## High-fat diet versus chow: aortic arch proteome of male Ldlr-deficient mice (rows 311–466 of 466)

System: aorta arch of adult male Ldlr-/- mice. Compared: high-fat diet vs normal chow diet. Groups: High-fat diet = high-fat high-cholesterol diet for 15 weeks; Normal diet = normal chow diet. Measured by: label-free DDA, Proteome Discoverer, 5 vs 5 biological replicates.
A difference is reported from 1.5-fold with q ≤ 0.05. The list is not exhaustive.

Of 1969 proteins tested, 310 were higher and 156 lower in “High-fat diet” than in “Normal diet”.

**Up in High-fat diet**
symbol	protein_id	description	fold_change
Zmpste24	Q80W54	CAAX prenyl protease 1 homolog	2.1-fold
C9	A0A0R4J032	Complement component C9	2-fold
Cp	E9PZD8	Ceruloplasmin	2-fold
Lrrc59	Q922Q8	Leucine-rich repeat-containing protein 59	2-fold
Rpl10	Q6ZWV3	Large ribosomal subunit protein uL16	2-fold
Serpina6	Q06770	Corticosteroid-binding globulin	2-fold
Dhrs1	Q99L04	Dehydrogenase/reductase SDR family member 1	2-fold
Hk2	O08528	Hexokinase-2	2-fold
Srpx2	Q8R054	Sushi repeat-containing protein SRPX2	2-fold
Lman1	Q9D0F3	Protein ERGIC-53	2-fold
Pdcd5	P56812	Programmed cell death protein 5	2-fold
Man2a1	P27046	Alpha-mannosidase 2	2-fold
Niban2	Q8R1F1	Protein Niban 2	2-fold
Erp29	P57759	Endoplasmic reticulum resident protein 29	1.9-fold
Snx5	Q9D8U8	Sorting nexin-5	1.9-fold
Pycard	Q9EPB4	Apoptosis-associated speck-like protein containing a CARD	1.9-fold
Serping1	P97290	Plasma protease C1 inhibitor	1.9-fold
Tmem165	P52875	Putative divalent cation/proton antiporter TMEM165	1.9-fold
Plbd2	Q3TCN2	Putative phospholipase B-like 2	1.9-fold
Hsd17b11	Q9EQ06	Estradiol 17-beta-dehydrogenase 11	1.9-fold
Rps13	P62301	Small ribosomal subunit protein uS15	1.9-fold
Scarb2	O35114	Lysosome membrane protein 2	1.9-fold
Hagh	G5E8T9	Hydroxyacylglutathione hydrolase, mitochondrial	1.9-fold
Ociad1	Q9CRD0	OCIA domain-containing protein 1	1.9-fold
Rps14	P62264	Small ribosomal subunit protein uS11	1.9-fold
Pam	P97467	Peptidyl-glycine alpha-amidating monooxygenase	1.9-fold
Steap3	E9QN92	Metalloreductase STEAP3	1.9-fold
Pzp	Q61838	Pregnancy zone protein	1.8-fold
Slc1a4	O35874	Neutral amino acid transporter A	1.8-fold
Gm10320	E9PW43	Predicted pseudogene 10320	1.8-fold
Plg	P20918	Plasminogen	1.8-fold
Uap1l1	Q3TW96	UDP-N-acetylhexosamine pyrophosphorylase-like protein 1	1.8-fold
Fubp3	Q3TIX6	Far upstream element (FUSE)-binding protein 3	1.8-fold
Hsd17b4	P51660	Peroxisomal multifunctional enzyme type 2	1.8-fold
Ftl1	Q9CPX4	Ferritin	1.8-fold
Apoc3	E9QP56	Apolipoprotein C-III	1.8-fold
Klkb1	P26262	Plasma kallikrein	1.8-fold
Rpl27a	P14115	Large ribosomal subunit protein uL15	1.8-fold
Pepd	Q11136	Xaa-Pro dipeptidase	1.8-fold
Cnpy2	Q9QXT0	Protein canopy homolog 2	1.8-fold
Pcna	P17918	Proliferating cell nuclear antigen	1.8-fold
Rpl31	P62900	Large ribosomal subunit protein eL31	1.8-fold
Stt3a	P46978	Dolichyl-diphosphooligosaccharide--protein glycosyltransferase subunit STT3A	1.8-fold
Rpl7a	P12970	Large ribosomal subunit protein eL8	1.8-fold
B2m	P01887	Beta-2-microglobulin	1.7-fold
H2-K1	P01901	H-2 class I histocompatibility antigen, K-B alpha chain	1.7-fold
Nars1	Q8BP47	Asparagine--tRNA ligase, cytoplasmic	1.7-fold
Rps6	P62754	Small ribosomal subunit protein eS6	1.7-fold
Rpl3	P27659	Large ribosomal subunit protein uL3	1.7-fold
Rpl4	Q9D8E6	Large ribosomal subunit protein uL4	1.7-fold
Rpl19	P84099	Large ribosomal subunit protein eL19	1.7-fold
Dnajb11	Q99KV1	DnaJ homolog subfamily B member 11	1.7-fold
Pnp	P23492	Purine nucleoside phosphorylase	1.7-fold
Rab14	Q91V41	Ras-related protein Rab-14	1.7-fold
Erap1	Q9EQH2	Endoplasmic reticulum aminopeptidase 1	1.7-fold
Cat	P24270	Catalase	1.7-fold
Nucb2	P81117	Nucleobindin-2	1.7-fold
Fkbp10	Q61576	Peptidyl-prolyl cis-trans isomerase FKBP10	1.7-fold
Gc	P21614	Vitamin D-binding protein	1.7-fold
Inhca	Q9DBD0	Inhibitor of carbonic anhydrase	1.7-fold
Rrbp1	Q99PL5	Ribosome-binding protein 1	1.7-fold
Eea1	Q8BL66	Early endosome antigen 1	1.7-fold
Pdia6	Q3TML0	Protein disulfide-isomerase A6	1.7-fold
Anpep	P97449	Aminopeptidase N	1.7-fold
Emc2	Q9CRD2	ER membrane protein complex subunit 2	1.7-fold
Mrc2	Q64449	C-type mannose receptor 2	1.7-fold
Tgfbi	P82198	Transforming growth factor-beta-induced protein ig-h3	1.7-fold
Cst3	P21460	Cystatin-C	1.7-fold
Mpp1	P70290	55 kDa erythrocyte membrane protein	1.7-fold
Ptma	P26350	Prothymosin alpha	1.7-fold
Rpl23	P62830	Large ribosomal subunit protein uL14	1.7-fold
Sh3kbp1	Q8R550	SH3 domain-containing kinase-binding protein 1	1.7-fold
Sel1l	Q9Z2G6	Protein sel-1 homolog 1	1.7-fold
Rpl18	P35980	Large ribosomal subunit protein eL18	1.7-fold
Rps4x	P62702	Small ribosomal subunit protein eS4	1.7-fold
Tf	Q921I1	Serotransferrin	1.7-fold
Ssr1	A0A286YCG8	Signal sequence receptor subunit alpha	1.7-fold
Ybx1	P62960	Y-box-binding protein 1	1.7-fold
H1-5	P43276	Histone H1.5	1.6-fold
Gbp9	Q8BTS3	Guanylate-binding protein 9	1.6-fold
Sncg	Q9Z0F7	Gamma-synuclein	1.6-fold
Ecm1	Q61508	Extracellular matrix protein 1	1.6-fold
Tmed2	Q9R0Q3	Transmembrane emp24 domain-containing protein 2	1.6-fold
Rpl23a	P62751	Large ribosomal subunit protein uL23	1.6-fold
C4b	P01029	Complement C4-B	1.6-fold
Naglu	O88325	Alpha-N-acetylglucosaminidase	1.6-fold
Lama5	Q61001	Laminin subunit alpha-5	1.6-fold
Emilin1	Q99K41	EMILIN-1	1.6-fold
Col5a1	O88207	Collagen alpha-1(V) chain	1.6-fold
Acox1	Q9R0H0	Peroxisomal acyl-coenzyme A oxidase 1	1.6-fold
Rps23	P62267	Small ribosomal subunit protein uS12	1.6-fold
Arl8a	Q8VEH3	ADP-ribosylation factor-like protein 8A	1.6-fold
Rpl7	P14148	Large ribosomal subunit protein uL30	1.6-fold
Psmd12	Q9D8W5	26S proteasome non-ATPase regulatory subunit 12	1.6-fold
Ckap4	Q8BMK4	Cytoskeleton-associated protein 4	1.6-fold
Azgp1	Q64726	Zinc-alpha-2-glycoprotein	1.6-fold
Rps25	P62852	Small ribosomal subunit protein eS25	1.6-fold
Btf3	Q64152	Transcription factor BTF3	1.6-fold
Rap2c	Q8BU31	Ras-related protein Rap-2c	1.6-fold
Ephx2	P34914	Bifunctional epoxide hydrolase 2	1.6-fold
Arf5	P84084	ADP-ribosylation factor 5	1.6-fold
Ostf1	Q62422	Osteoclast-stimulating factor 1	1.6-fold
Marcksl1	P28667	MARCKS-related protein	1.6-fold
Apoa1	Q00623	Apolipoprotein A-I	1.6-fold
Eef1g	Q9D8N0	Elongation factor 1-gamma	1.6-fold
Erp44	Q9D1Q6	Endoplasmic reticulum resident protein 44	1.6-fold
Xdh	Q00519	Xanthine dehydrogenase/oxidase	1.6-fold
Hapln1	Q9QUP5	Hyaluronan and proteoglycan link protein 1	1.6-fold
Atp2b1	G5E829	Plasma membrane calcium-transporting ATPase 1	1.6-fold
Ttr	P07309	Transthyretin	1.6-fold
Serpinh1	P19324	Serpin H1	1.6-fold
Serbp1	Q9CY58	SERPINE1 mRNA-binding protein 1	1.6-fold
Cpq	Q9WVJ3	Carboxypeptidase Q	1.6-fold
Snx1	Q9WV80	Sorting nexin-1	1.6-fold
Rpl14	Q9CR57	Large ribosomal subunit protein eL14	1.6-fold
Rpl18a	A0A1D5RM85	60S ribosomal protein L18a	1.6-fold
Ncstn	P57716	Nicastrin	1.6-fold
Iqgap1	Q9JKF1	Ras GTPase-activating-like protein IQGAP1	1.6-fold
Opa1	P58281	Dynamin-like GTPase OPA1, mitochondrial	1.6-fold
Rps11	P62281	Small ribosomal subunit protein uS17	1.5-fold
Rps27l	Q6ZWY3	Small ribosomal subunit protein eS27-like	1.5-fold
Manf	Q9CXI5	Mesencephalic astrocyte-derived neurotrophic factor	1.5-fold
Kng1	A0A0R4J038	Bradykinin	1.5-fold
Srprb	P47758	Signal recognition particle receptor subunit beta	1.5-fold
Cnpy4	Q8BQ47	Protein canopy homolog 4	1.5-fold
Rhog	P84096	Rho-related GTP-binding protein RhoG	1.5-fold
Rpl5	P47962	Large ribosomal subunit protein uL18	1.5-fold
Mcfd2	Q8K5B2	Multiple coagulation factor deficiency protein 2 homolog	1.5-fold
Rab7a	P51150	Ras-related protein Rab-7a	1.5-fold
Ppib	P24369	Peptidyl-prolyl cis-trans isomerase B	1.5-fold
Dnajc13	D4AFX7	DnaJ heat shock protein family (Hsp40) member C13	1.5-fold
Snx12	Q3V2H3	Sorting nexin-12	1.5-fold
Slc3a2	P10852	Amino acid transporter heavy chain SLC3A2	1.5-fold
Acaa1a	Q921H8	3-ketoacyl-CoA thiolase A, peroxisomal	1.5-fold
Fth1	P09528	Ferritin heavy chain	1.5-fold
Serpinb1a	Q9D154	Leukocyte elastase inhibitor A	1.5-fold
Ap3d1	O54774	AP-3 complex subunit delta-1	1.5-fold
Rpl8	P62918	Large ribosomal subunit protein uL2	1.5-fold
Hm13	Q9D8V0	Signal peptide peptidase	1.5-fold
Rps5	P97461	Small ribosomal subunit protein uS7	1.5-fold
Snx3	O70492	Sorting nexin-3	1.5-fold
Rpl10a	Q5XJF6	Ribosomal protein	1.5-fold
Acan	Q61282	Aggrecan core protein	1.5-fold
Rpl22	P67984	Large ribosomal subunit protein eL22	1.5-fold
P4hb	P09103	Protein disulfide-isomerase	1.5-fold
Mvp	E9Q3X0	Major vault protein	1.5-fold

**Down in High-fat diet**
gene	protein_id	protein_name	fold_change
Epn2	J3QNT7	Epsin-2	1.5-fold
Ptpn11	P35235	Tyrosine-protein phosphatase non-receptor type 11	1.5-fold
Cirbp	P60824	Cold-inducible RNA-binding protein	1.5-fold
Mfap4	Q9D1H9	Microfibril-associated glycoprotein 4	1.5-fold
Rbbp9	O88851	Serine hydrolase RBBP9	1.5-fold
Snta1	Q61234	Alpha-1-syntrophin	1.5-fold
Camk2g	A0A2I3BQP6	Calcium/calmodulin-dependent protein kinase	1.5-fold
Cald1	E9QA15	Caldesmon 1	1.5-fold
Eml1	Q05BC3	Echinoderm microtubule-associated protein-like 1	1.5-fold
Tagln2	Q9WVA4	Transgelin-2	1.5-fold